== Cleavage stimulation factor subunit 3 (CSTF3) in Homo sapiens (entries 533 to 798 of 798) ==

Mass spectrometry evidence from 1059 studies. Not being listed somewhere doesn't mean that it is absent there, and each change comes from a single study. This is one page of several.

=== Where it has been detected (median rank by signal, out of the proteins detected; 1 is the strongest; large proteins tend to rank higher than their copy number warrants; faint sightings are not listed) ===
- LOUCY cells; rank 2100 of 3600 (1 study)
- MOLT-16 cells; rank 2000 of 3400 (1 study)
- ML-2 cells; rank 2700 of 5800 (1 study)
- pluripotent stem cell-derived neurons; rank 2200 of 4100 (1 study)
- 451Lu cells; rank 2200 of 4000 (1 study)
- NCH82 cells; rank 1800 of 2600 (1 study)
- nasal mucosa; rank 2200 of 4000 (1 study)
- SNU-387 cells; rank 2800 of 6300 (2 studies)
- glioblastoma primary cells; rank 2000 of 3200 (1 study)
- SK-N-SH cells; rank 2000 of 3300 (1 study)
- RPTEC/TERT1 cells; rank 2200 of 4000 (1 study)
- OCI cells; rank 1900 of 2900 (1 study)
- BT40 cells; rank 2400 of 4600 (1 study)
- colorectal tumor; rank 2800 of 6100 (3 studies, 1800 to 2800)
- SiHa cells (Homo sapiens with Human papillomavirus type 16); rank 2200 of 3900 (1 study)
- cortical organoids; rank 2500 of 4900 (4 studies, 1000 to 2800)
- keratinocytes; rank 2300 of 4200 (5 studies, 1400 to 2900)
- BeWo b30 cells; rank 2200 of 4000 (1 study)
- pleura; rank 2700 of 5500 (1 study)
- CHLA-266 cells; rank 1900 of 2700 (1 study)
- esophagus; rank 2800 of 5900 (2 studies, 2600 to 3000)
- stem cell-derived cardiomyocyte aggregates; rank 2300 of 4000 (1 study)
- ovarian carcinoma; rank 2400 of 4400 (1 study)
- teratoma; rank 2100 of 3400 (1 study)
- honeycomb cyst airway; rank 2200 of 3500 (1 study)
- UPMM2 cells; rank 2000 of 3000 (1 study)
- Caki-1 cells; rank 2100 of 3400 (1 study)
- KGN cells; rank 2500 of 4600 (2 studies, 1900 to 3000)
- KARPAS-45 cells; rank 2100 of 3400 (1 study)
- kidney organoids; rank 2300 of 3800 (2 studies, 2000 to 2600)
- SK-BR-3 cells; rank 2800 of 5700 (2 studies, 1600 to 3900)
- A549 cells (Homo sapiens with Severe acute respiratory syndrome coronavirus 2); rank 2500 of 4500 (3 studies, 1700 to 2700)
- bronchial epithelial cells (Homo sapiens with Severe acute respiratory syndrome-related coronavirus); rank 2700 of 5400 (1 study)
- KMS-34 cells; rank 2500 of 4700 (1 study)
- liver; rank 2700 of 5400 (8 studies, middle half 2500 to 3300)
- hESC-derived organoids; rank 3100 of 7200 (1 study)
- hepatocytes; rank 2700 of 5200 (1 study)
- A549-ACE2 cells (Homo sapiens with Severe acute respiratory syndrome-related coronavirus); rank 2800 of 5700 (1 study)
- skeletal muscle; rank 2700 of 5100 (1 study)
- Tig120 fibroblasts; rank 2200 of 3500 (1 study)
- monocyte-derived macrophages; rank 2800 of 5700 (6 studies, 1600 to 3500)
- nasal epithelium ALI culture; rank 2500 of 4300 (1 study)
- SK-N-SH cells (Homo sapiens with West Nile virus); rank 2100 of 3200 (1 study)
- adipose-derived stem cells; rank 2100 of 3100 (1 study)
- nasal epithelium ALI culture (Homo sapiens with Severe acute respiratory syndrome coronavirus 2); rank 2500 of 4300 (1 study)
- differentiated neural progenitor cells; rank 2900 of 5900 (1 study)
- exocrine pancreas parenchyma; rank 2900 of 5900 (1 study)
- SK-N-SH cells (Homo sapiens with Japanese encephalitis virus); rank 2200 of 3200 (1 study)
- pancreatic stroma; rank 2800 of 5300 (1 study)
- white matter; rank 3200 of 6900 (1 study)
- dental pulp stem cells; rank 2600 of 4400 (1 study)
- synovial fibroblasts; rank 3000 of 6000 (1 study)
- low-density neutrophils; rank 2200 of 3200 (1 study)
- OMM2.5 cells; rank 2300 of 3400 (1 study)
- microglia; rank 3300 of 7200 (1 study)
- EGI-1 cells; rank 3000 of 5800 (1 study)
- peripheral blood leukocytes; rank 2500 of 4100 (1 study)
- lung; rank 3400 of 7300 (4 studies, 2200 to 3600)
- monocyte-derived mature dendritic cells; rank 2400 of 3800 (1 study)
- SK-N-SH cells (Homo sapiens with Severe acute respiratory syndrome coronavirus 2); rank 2700 of 4600 (1 study)
- monocyte-derived mature dendritic cells (Homo sapiens with Human alphaherpesvirus 2); rank 2500 of 3900 (1 study)
- colon goblet cells; rank 3300 of 6800 (1 study)
- bone marrow mesenchymal stromal cells; rank 3000 of 5800 (1 study)
- hepatic stellate cells; rank 3200 of 6400 (1 study)
- adrenal gland; rank 3300 of 6900 (2 studies, 2900 to 3800)
- RCC4 cells; rank 3200 of 6300 (1 study)
- blood neutrophils; rank 2700 of 4400 (4 studies, 2100 to 2800)
- colon; rank 2700 of 4400 (3 studies, 1200 to 3900)
- lung microvascular endothelial cells; rank 2800 of 4600 (1 study)
- colon mucosa; rank 2800 of 4900 (1 study)
- MDA-MB-415 cells; rank 2600 of 4000 (1 study)
- dermal lymphatic endothelial cells; rank 2800 of 4600 (1 study)
- ACHN cells; rank 2400 of 3400 (1 study)
- QH cells; rank 2400 of 3500 (1 study)
- tonsil; rank 2900 of 5000 (1 study)
- monocytes; rank 2600 of 3900 (1 study)
- carotid atherosclerotic plaque; rank 2800 of 4400 (1 study)
- monocyte-derived mature dendritic cells (Homo sapiens with Human alphaherpesvirus 1); rank 2700 of 3900 (1 study)
- skin-derived mast cells; rank 2800 of 4100 (1 study)
- stem cell-derived islets; rank 3000 of 4700 (1 study)
- pelvis; rank 3200 of 5400 (1 study)
- brain; rank 3300 of 5700 (2 studies, 3100 to 3500)
- intestinal organoid monolayers (Homo sapiens with microbial community); rank 3500 of 6300 (1 study)
- aortic smooth muscle cells; rank 3300 of 5300 (1 study)
- kidney; rank 3600 of 6400 (1 study)
- vertebra bone marrow; rank 3400 of 5400 (1 study)
- skin; rank 3400 of 5400 (1 study)
- bile duct; rank 3100 of 4600 (1 study)
- gingival fibroblasts (Homo sapiens with Human alphaherpesvirus 1); rank 3300 of 5200 (1 study)
- myotubes; rank 3300 of 4800 (1 study)
- jejunal enterocytes; rank 3800 of 6200 (1 study)
- prefrontal cortex; rank 4500 of 8500 (1 study)
- thoracic aorta; rank 4000 of 6800 (1 study)
- skin organoid epidermis; rank 4100 of 7100 (1 study)
- pelvis bone marrow; rank 3800 of 5500 (1 study)
- vertebra; rank 3900 of 5700 (1 study)
- jejunal mucosa; rank 4200 of 6400 (1 study)

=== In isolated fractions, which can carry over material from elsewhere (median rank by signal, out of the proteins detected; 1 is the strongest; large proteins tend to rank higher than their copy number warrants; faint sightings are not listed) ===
- HEK293F cells, nucleus; rank 310 of 5100 (1 study)
- RPE1 cells, chromatin; rank 380 of 4600 (1 study)
- HAP1 cells, nucleus; rank 280 of 2400 (1 study)
- foreskin fibroblasts, nucleus; rank 400 of 4500 (1 study)
- naive pluripotent stem cells, chromatin; rank 540 of 5600 (1 study)
- BEAS-2B cells, nucleus; rank 430 of 3600 (1 study)
- HEK293 cells, chromatin; rank 490 of 4500 (1 study)
- Huh7 cells, nucleus; rank 510 of 4200 (1 study)
- HEK293 cells, Sarkosyl-soluble fraction; rank 510 of 3300 (1 study)
- fibroblasts, nucleus (Homo sapiens with Murine respirovirus); rank 730 of 6600 (1 study)
- U2OS cells, chromatin; rank 560 of 3600 (2 studies, 330 to 790)
- glioblastoma cells, mitochondria-associated membranes; rank 830 of 7500 (1 study)
- fibroblasts, nucleus; rank 790 of 6600 (1 study)
- REH cells, nucleus; rank 370 of 1400 (1 study)
- KBM-7 cells, chromatin; rank 590 of 3200 (1 study)
- SiHa cells, cytoplasm; rank 490 of 2200 (1 study)
- MDA-MB-231 cells, nucleus; rank 740 of 4600 (1 study)
- HEK293 cells, nucleoplasm; rank 670 of 3700 (2 studies, 520 to 820)
- pancreatic cancer cell lines, nucleus; rank 590 of 2800 (1 study)
- Jurkat cells, nucleus; rank 520 of 1900 (1 study)
- HBEC34-KT cells, culture medium; rank 860 of 5000 (1 study)
- U2OS cells, nucleus; rank 690 of 3100 (1 study)
- SU-DHL-5 cells, chromatin; rank 740 of 3400 (1 study)
- brain microvascular endothelial cells, extracellular vesicles; rank 730 of 2900 (1 study)
- rhabdomyosarcoma cells, membranes; rank 930 of 4500 (1 study)
- HCT116 cells, nucleus; rank 790 of 3100 (4 studies, 230 to 1000)
- LS1034 cells, culture medium; rank 1200 of 5700 (1 study)
- K562 cells, NP-40-soluble fraction; rank 1300 of 5400 (1 study)
- HEK293T cells, microsomes; rank 1500 of 6400 (1 study)

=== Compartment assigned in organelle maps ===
- nucleus; U2OS cells, NCI-H1568 cells, NCI-H1975 cells, NCI-H2009 cells, NCI-H727 cells, Flp-In 293 cells, HEK293 cells, SGBS preadipocytes, THP-1 cells, CFBE41o- cells

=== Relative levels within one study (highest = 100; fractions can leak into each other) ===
- HCC1599 cells 100, MDA-MB-453 cells 96, MDA-MB-231 cells 83, HCC2157 cells 74, down to HCC1937 cells 53
- RKO cells 100, induced pluripotent stem cells 97, HT-29 cells 46
- MM6 cells 100, ME-1 cells 97, SKM-1 cells 97, MOLM-13 cells 97, down to ML-2 cells 47
- A375 cells 100, RPMI-7951 cells 97, G-361 cells 85, SH-4 cells 60, down to SK-MEL-3 cells 36
- KARPAS-45 cells 100, PF-382 cells 52, COG-LL-332h cells 14, MN-60 cells 13, down to ALL-PO cells 3
- SU.86.86 cells 100, KYSE-270 cells 80, TT cells 66, COR-L24 cells 46
- 2102Ep cells 100, embryonic stem cells 77, foreskin fibroblasts 28
- MIA PaCa-2 cells 100, PANC-1 cells 65, HPAC cells 63, Panc 10.05 cells 47, down to SW1990 cells 22
- IGROV1 cells 100, ES-2 cells 92, SK-OV-3 cells 92, NIH:OVCAR-3 cells 79, down to CaOV3 cells 27
- fractions of neural stem cells: nucleus 100, whole 40, cytosol 33
- fractions of HEK293T cells: whole 100, microsomes 73, REEP5-positive ER membrane vesicles 39
- fractions of HEK293T cells: whole 100, microsomes 56, SEC61b-positive ER membrane vesicles 32

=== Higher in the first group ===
- DZNep vs vehicle, SARS-CoV infected [primary normal human bronchial epithelial cells (NHBE) grown in culture]: 1.5× (n=6)
- colorectal cancer tumor vs adjacent normal tissue [colon tissue from colorectal cancer patients]: 1.8× (n=45)
- covalent PIN1 inhibitor CL41 vs DMSO [cultured human cells]: 1.3× (n=2)
- HSV-1 RF (3 h) vs mock [cytoplasmic fraction of primary human foreskin fibroblasts]: 1.9× (n=3)
- CSC-enriched spheroids in serum-free 3D culture vs adherent parental cells in serum-containing medium [human HCT116 colorectal cancer cells]: 1.8× (n=3)
- MG132 vs DMSO in cysteine-free medium [human HEK293T cells]: 1.6× (n=4)
- HCMV infection (72 h) vs mock, in ZAP knockout cells [human HFF-1 foreskin fibroblasts]: 1.6× (n=4)
- iPSC 201B7 vs parental dermal fibroblasts [human induced pluripotent stem cells 201B7 vs human dermal fibroblasts HDF1388 in culture]: 4× (n=3)
- day 7 of differentiation vs day 0 iPSCs [human Ff-I01 iPSCs differentiated into hepatocyte-like cells in 2D culture]: 1.5× (n=3)
- activation for 6 h vs unstimulated [human Jurkat T cells]: 1.6× (n=3)
- PMA vs untreated, in SNORD127-inactivated cells [human K562 cells with SNORD127 gene inactivated]: 1.7× (n=3)
- hepatocellular carcinoma tumor vs adjacent non-tumor tissue [liver tissue from patients with hepatocellular carcinoma]: 2.6× (n=124)
- hepatocellular carcinoma tumor vs matched adjacent non-tumor tissue [liver tissue of hepatocellular carcinoma patients]: 1.8× (n=8)
- lymphocyte-rich hepatocellular carcinoma vs adjacent normal tissue [formalin-fixed paraffin-embedded liver tissue from patients with hepatocellular carcinoma]: 2.3× (n=13)
- large cell neuroendocrine carcinoma vs adenocarcinoma [early-stage non-small cell lung cancer tumours]: 1.3× (n=10)
- 100 nM crenolanib vs DMSO control [extracellular vesicles secreted by human MOLM-14 acute myeloid leukemia cells]: 1.4× (n=3)
- 10 nM crenolanib plus 50 nM HPI-1 vs DMSO control [extracellular vesicles secreted by human MOLM-14 acute myeloid leukemia cells]: 1.4× (n=3)
- acinar cell carcinoma vs normal [formalin-fixed paraffin-embedded pancreas tissue from people]: 2.5× (n=9)
- pancreatoblastoma vs normal [formalin-fixed paraffin-embedded pancreas tissue from people]: 3.2× (n=9)
- pancreatic ductal adenocarcinoma vs normal [formalin-fixed paraffin-embedded pancreas tissue from people]: 1.9× (n=9)
- oxaliplatin vs untreated, both with OGT knockdown [human SW620 colorectal cancer cells]: 2.1× (n=3)
- Pladienolide B (1.5 nM, 48 h) vs untreated [human SW620 colorectal adenocarcinoma cells]: 1.3× (n=3)
- TNF plus cycloheximide (24 h) vs before treatment [culture supernatant of human THP-1 cells]: 4.8× (n=4)
- TA shRNA knockdown vs wild type (10 days) [human WaGa Merkel cell carcinoma cells]: 1.6× (n=3)

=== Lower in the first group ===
- BT-549 triple-negative breast cancer cells vs non-tumorigenic MCF-10A cells [human BT-549 breast cancer cells vs human MCF-10A breast epithelial cells]: 1.5× (n=9)
- doxycycline-induced EWSR1-ERG knockdown vs untreated [human CHLA-25 Ewing sarcoma cells with doxycycline-inducible EWSR1-ERG shRNA]: 1.6× (n=3)
- cortical organoids (IDMA medium) vs undifferentiated iPSCs [10-week cortical organoids differentiated from human induced pluripotent stem cells vs human induced pluripotent stem cells (UCLiOO017-A-1 line)]: 2.1× (n=3)
- cortical organoids (BrainPhys medium) vs undifferentiated iPSCs [10-week cortical organoids differentiated from human induced pluripotent stem cells vs human induced pluripotent stem cells (UCLiOO017-A-1 line)]: 3.1× (n=3)
- conversion into adipocyte-like cells vs non-converted fibroblasts [normal human dermal fibroblasts cultured in vitro]: 2.3× (n=6)
- 120 days of differentiation vs undifferentiated stem cells [human neocortex-derived neuroepithelial stem cell cultures]: 1.6× (n=2)
- Barrett's esophagus vs normal esophagus [esophageal biopsies from humans]: 2.2× (n=5)
- day 12 of hepatogenic differentiation vs day 0 undifferentiated [human induced pluripotent stem cells undergoing hepatogenic differentiation]: 2× (n=4)
- miR-940 overexpression vs control pre-miR transfection [human HT-1080 fibrosarcoma cells]: 1.5× (n=4)
- ionizing radiation-induced senescence vs proliferating cells [human hTERT RPE-1 retinal pigment epithelial cells]: 1.7× (n=4)
- MERS-CoV infection (24 h) vs mock [human Huh7 hepatoma cells]: 1.3× (n=3)
- day 7 vs day 0 of differentiation [human imBMEP-A immortalized bone marrow erythroid progenitor cells]: 2.4× (n=8)
- Ngn2-induced neurons (18 days) vs hiPSCs [human hiPSC-derived Ngn2-induced neurons vs human hiPSCs]: 2.7× (n=2)
- day 7 of neuronal induction vs undifferentiated iPSCs [human iPSC-derived cells carrying doxycycline-inducible NGN2, cultured feeder-free]: 2.3× (n=3)
- day 14 of neuronal induction vs undifferentiated iPSCs [human iPSC-derived cells carrying doxycycline-inducible NGN2, cultured feeder-free]: 3× (n=3)
- pro-fibrotic conditions (no bFGF, higher seeding density) vs control (bFGF) [decellularized extracellular matrix deposited by iPSC-derived cardiac fibroblasts]: 1.9× (n=3)
- day 60 vs day 5 of maturation, wild type [human iPSC-derived cardiomyocytes]: 3.7× (n=3)
- day 60 vs day 5 of maturation, cTnC D65A mutant [human iPSC-derived cardiomyocytes]: 4× (n=3)
- iPSC-derived endothelial cells (day 21) vs undifferentiated iPSCs [human iPSC-derived endothelial cells vs human induced pluripotent stem cells]: 2.3× (n=3)
- day 7 of neuronal differentiation vs undifferentiated iPSCs [human KOLF2.1J iPSCs differentiated into neurons in culture]: 2.1× (n=5)
- day 10 of neuronal differentiation vs undifferentiated iPSCs [human KOLF2.1J iPSCs differentiated into neurons in culture]: 2.6× (n=5)
- day 14 of neuronal differentiation vs undifferentiated iPSCs [human KOLF2.1J iPSCs differentiated into neurons in culture]: 3.2× (n=5)
- day 21 of neuronal differentiation vs undifferentiated iPSCs [human KOLF2.1J iPSCs differentiated into neurons in culture]: 3.9× (n=5)
- day 28 of neuronal differentiation vs undifferentiated iPSCs [human KOLF2.1J iPSCs differentiated into neurons in culture]: 4× (n=5)
- basal-out suspension culture vs Matrigel culture, both in differentiation medium for 6 days [human jejunal enteroids derived from adult stem cells]: 1.8× (n=4)
- apical-out suspension culture vs Matrigel culture, both in differentiation medium for 6 days [human jejunal enteroids derived from adult stem cells]: 2.7× (n=4)
- palbociclib (7 days) vs DMSO, in serum-containing medium [human MDA-MB-231 breast cancer cells]: 1.3× (n=2)
- radioresistant vs parental (radiosensitive) [human MDA-MB-231 triple-negative breast cancer cells]: 1.8× (n=3)
- neural progenitor cells vs pluripotent stem cells [neural progenitor cells differentiated from human induced pluripotent stem cells vs human induced pluripotent stem cells]: 2× (n=6)
- wheldone (1 µM, 24 h) vs DMSO [human OV231 ovarian cancer cells]: 2.1× (n=3)
- wheldone (1 µM, 24 h) vs DMSO [human OVCAR3 ovarian cancer cells]: 1.5× (n=3)
- day 59 duct-like organoids vs day 13 pancreatic progenitors [pancreatic cells differentiated in vitro from human embryonic stem cell line HUES8]: 1.3× (n=3)
- PC3 prostate cancer cells vs benign RWPE-1 cells, both in MEM [human PC3 prostate cancer cells vs human RWPE-1 benign prostate epithelial cells]: 1.6× (n=3)
- day 8 vs day 0 of neuronal induction, 2D culture [human ReNcell neural stem cells differentiated into neurons]: 1.5× (n=2)
- day 18 vs day 0 of neuronal induction, 2D culture [human ReNcell neural stem cells differentiated into neurons]: 1.9× (n=2)
- day 8 vs day 0 of neuronal induction, 3D culture [human ReNcell neural stem cells differentiated into neurons]: 1.7× (n=2)
- day 18 vs day 0 of neuronal induction, 3D culture [human ReNcell neural stem cells differentiated into neurons]: 2.4× (n=2)
- Sertoli cell only syndrome vs obstructive azoospermia with normal spermatogenesis [formalin-fixed paraffin-embedded testis biopsies from men with azoospermia]: 7.6× (n=9)
- Sertoli cell only syndrome vs hypospermatogenesis [formalin-fixed paraffin-embedded testis biopsies from men with azoospermia]: 5.4× (n=9)

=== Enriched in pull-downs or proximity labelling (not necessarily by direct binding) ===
- BirA*-TLK2 pull-down vs BirA* alone [streptavidin pull-downs of biotinylated proteins from human AD-293 cells transiently expressing BirA* fusions, grown with biotin]: 2.4× (n=9)
- modified AMANZI A RNA pull-down vs sense control RNA pull-down [RNA pull-downs from nuclear extract of human cultured cells]: 3.3× (n=3)
- x-alk-IAA probe with UV vs DMSO vehicle [neutravidin pull-downs of clicked probe-labeled proteins from human epithelial cancer cells]: quantified only in x-alk-IAA UV (n=4)
- RBM42-APEX2 pull-down vs parental control without APEX2, untreated [streptavidin pull-downs of biotinylated nuclear proteins from human HCT116 cells]: quantified only in RBM42-APEX2 untreated (n=3)
- RBM42-APEX2 pull-down vs parental control without APEX2, both etoposide-treated [streptavidin pull-downs of biotinylated nuclear proteins from human HCT116 cells]: quantified only in RBM42-APEX2 etoposide (n=3)
- BioID2-RPA1 pull-down vs parental cells without bait, untreated [streptavidin pull-downs of biotinylated proteins from human HEK293 Flp-In T-REx cells]: quantified only in RPA1 untreated (n=3)
- C-terminal BirA-PAX3-FOXO1 proximity labelling vs BirA alone [streptavidin pull-downs of biotinylated proteins from human HEK293T cells]: 2.7× (n=4)
- GFP-TRIB2 pull-down vs GFP alone [anti-GFP pull-downs from human HEK293T cells transiently expressing GFP-fusion proteins]: 6.9× (n=3)
- BioID-Myc-EYA4 pull-down vs BioID-Myc alone [streptavidin pull-downs of biotinylated proteins from human HEK293T cells expressing BioID-Myc constructs]: 3.5× (n=4)
- TRMT112-BirA* pull-down vs BirA* alone [BioID streptavidin pull-downs from human HEK293T cells]: 3.7× (n=5)
- TRMT112-BirA* pull-down vs eGFP-BirA* [BioID streptavidin pull-downs from human HEK293T cells]: 5× (n=5)
- Vn-IRGQ-Vc-GABARAPL2 pull-down vs VnVc control pull-down, untreated [anti-GFP pull-downs from human HEK293T cells expressing Vn-IRGQ and Vc-GABARAPL2 vs anti-GFP pull-downs from human HEK293T cells expressing VnVc-ORF control]: 9.3× (n=3, technical repeats)
- NUDT5-3xFlag pull-down vs untagged control pull-down [anti-FLAG pull-downs from human HEK293T cells]: 2.6× (n=3, technical repeats)
- NUDT5 Y74F-3xFlag pull-down vs untagged control pull-down [anti-FLAG pull-downs from human HEK293T cells]: 3.3× (n=3, technical repeats)
- anti-menin IP vs beads without antibody [anti-menin immunoprecipitation from human Hs 578T cells]: 3.7× (n=3)
- MYB ChIP vs IgG ChIP, both DMSO-treated [ChIP pull-downs of crosslinked chromatin from human Jurkat cells]: 2.9× (n=4)
- MYB ChIP vs IgG ChIP, both dTAG-treated [ChIP pull-downs of crosslinked chromatin from human Jurkat cells]: 2.1× (n=4)
- NEAT1 probe pull-down vs control LINC00698 probe pull-down, Nutlin-3a-treated cells [RNA affinity purifications with NEAT1 5' probes from nuclei of human MCF7 cells vs RNA affinity purifications with control LINC00698 probes from nuclei of human MCF7 cells]: 6.5× (n=3)
- NEAT1 probe pull-down vs control LINC00698 probe pull-down, hydroxyurea-treated cells [RNA affinity purifications with NEAT1 5' probes from nuclei of human MCF7 cells vs RNA affinity purifications with control LINC00698 probes from nuclei of human MCF7 cells]: 6.2× (n=3)
- TRIM24 pull-down vs IgG [RIME pull-downs from human MCF-7 cells]: 2.7× (n=4)
- anti-ER pull-down vs rabbit IgG, both Nutlin-treated [RIME pull-downs from human MCF7 cells]: 8.1× (n=4)
- CXXC1 pull-down vs IgG control [anti-IgG, anti-CXXC1 and anti-SETD1 immunoprecipitations from human multiple myeloma cells]: 5.2× (n=4)
- HA-RPB3 pull-down vs untagged control pull-down [anti-HA pull-downs of the chromatin fraction from human U2OS SPT6-AID cells]: 4.2× (n=3)
- TurboID-TAp53β pull-down vs TurboID alone [streptavidin pull-downs from human U2OS Flp-In T-REx cells expressing TurboID fusions, induced with tetracycline for 24 h]: 7× (n=3)
- TurboID-Δ133p53α pull-down vs TurboID alone [streptavidin pull-downs from human U2OS Flp-In T-REx cells expressing TurboID fusions, induced with tetracycline for 24 h]: 3.6× (n=3)
- TurboID-Δ133p53β pull-down vs TurboID alone [streptavidin pull-downs from human U2OS Flp-In T-REx cells expressing TurboID fusions, induced with tetracycline for 24 h]: 2.3× (n=3)
- TurboID-Δ40p53α pull-down vs TurboID alone [streptavidin pull-downs from human U2OS Flp-In T-REx cells expressing TurboID fusions, induced with tetracycline for 24 h]: 5.3× (n=3)

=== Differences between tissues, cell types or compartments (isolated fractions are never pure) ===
- embryonal carcinoma cells vs foreskin fibroblasts [Homo sapiens]: 3.5× higher (n=3)
- nucleus vs cytosol, resting cells [Homo sapiens CD4+ T cells]: 8.1× higher (n=3)
- nucleus vs cytoplasm in mock-infected cells [Homo sapiens cultured cells]: 14× higher (n=4)
- exomeres vs extracellular vesicle pellet, 2D culture [conditioned medium of human DiFi colorectal cancer cells]: 4.9× higher (n=3)
- supermeres vs extracellular vesicle pellet, 2D culture [conditioned medium of human DiFi colorectal cancer cells]: 8.2× higher (n=3)
- embryonic stem cells vs foreskin fibroblasts [Homo sapiens]: 2.8× higher (n=3)
- fibroblasts vs iPSCs [Homo sapiens]: 1.4× lower (n=3)
- foreskin fibroblasts vs H9 embryonic stem cells [Homo sapiens]: 1.4× lower (n=3)
- foreskin fibroblasts vs HS980 embryonic stem cells [Homo sapiens]: 1.6× lower (n=3)
- nuclear vs cytoplasmic fraction, mock-infected [Homo sapiens foreskin fibroblasts]: 36× higher (n=3)
- nuclear fraction vs cytoplasmic fraction [Homo sapiens HEK293F cells]: 10× higher (n=4)
- microsomes vs cell lysate [human HEK293T cells expressing cleavable epitope-tagged REEP5]: 1.5× lower (n=3)
- microsomes vs cell lysate [human HEK293T cells expressing cleavable epitope-tagged SEC61b]: 1.9× lower (n=3)
- HepG2 cells vs PH5CH hepatocytes [Homo sapiens]: 1.6× higher (n=3)
- HT-29 cells vs iPSCs [Homo sapiens]: 2× lower (n=3)
- HUVECs vs iPSCs [Homo sapiens]: 2.4× lower (n=3)
- neurites vs somata, wild-type ZNF804A [Homo sapiens iPSC-derived cortical neurons]: 2.2× lower (n=5)
- 30,000 g pellet vs 10,000 g pellet [extracellular vesicles from conditioned medium of human Jurkat cells]: 2.7× higher (n=3)
- 100,000 g pellet vs 10,000 g pellet [extracellular vesicles from conditioned medium of human Jurkat cells]: 2.7× higher (n=3)
- KURAMOCHI vs CAOV3 cells [Homo sapiens]: 2.3× higher (n=6)
- CD44-negative GLAST-negative oligodendrocyte-like cells vs CD44-positive GLAST-positive astrocyte-like cells [sorted cells of the IDH1-mutant astrocytoma-derived line LGG275 after growth factor withdrawal]: 1.8× higher (n=3)
- liver sinusoidal endothelial cells vs hepatocytes [Homo sapiens]: 2.9× higher (n=3)
- nucleus vs whole cell input [human neural stem cells]: 2.5× higher (n=4)
- nucleus vs cytosol [human neural stem cells]: 3× higher (n=4)
- PC3 vs 22RV1 cells, both vehicle controls in full medium [Homo sapiens]: 2.2× higher (n=2)

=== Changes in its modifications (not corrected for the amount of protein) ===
- K114 acetylation (Q12996): HDAC3 knockout with catalytically inactive HDAC3 vs wild type [human HAP1 cells]: 1.9× higher (n=3)
- K114 acetylation (Q12996): KANSL2 knockout vs wild type [human JJN3 multiple myeloma cells]: 1.4× higher (n=4)
- K426 acetylation (Q12996): HDAC3 knockout with catalytically inactive HDAC3 vs wild type [human HAP1 cells]: 1.8× higher (n=3)
- K547 acetylation (Q12996): HDAC3 knockout with catalytically inactive HDAC3 vs wild type [human HAP1 cells]: 1.7× higher (n=3)
- K682 acetylation (Q12996): MS-275 (3 µM, 6 h) vs untreated [human HAP1 cells]: 1.5× higher (n=3)
- K682 acetylation (Q12996): HDAC3 knockout with catalytically inactive HDAC3 vs wild type [human HAP1 cells]: 1.5× higher (n=3)
- K685 acetylation (Q12996): KANSL2 knockout vs wild type [human JJN3 multiple myeloma cells]: 1.5× lower (n=4)
- S691 phosphorylation (Q12996): vvDD-IL2 vaccinia virus infection vs mock [human PANC-1 pancreatic carcinoma cells]: 1.3× higher (n=4)
- S691 phosphorylation (Q12996): okadaic acid vs untreated [human retinal pigment epithelial cells]: 1.5× lower (n=3)
- S691 phosphorylation (Q12996): kinase-dead DYRK1A(K188R)-SFB vs wild-type DYRK1A-SFB overexpression [human RPE-1 retinal pigment epithelial cells]: 1.7× lower (n=4)
- Y708 phosphotyrosine (Q12996): pirtobrutinib vs DMSO in wild-type BTK cells [human TMD8 lymphoma cells expressing BTK]: 2.3× lower (n=2)
- Y708 phosphotyrosine (Q12996): pirtobrutinib vs DMSO in BTK L528W cells [human TMD8 lymphoma cells expressing BTK]: 4.4× lower (n=3)